# XP_024998626.2 (S-adenosylmethionine synthase), Gallus gallus

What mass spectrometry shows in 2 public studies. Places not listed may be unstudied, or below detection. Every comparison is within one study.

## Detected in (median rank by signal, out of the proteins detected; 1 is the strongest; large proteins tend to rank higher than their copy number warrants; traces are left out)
• DF-1 cells (Gallus gallus with Infectious bursal disease virus); no. 530 of 2900 (1 study)
• DF-1 cells; no. 570 of 2800 (1 study)
• upper beak epithelium; no. 970 of 1500 (1 study)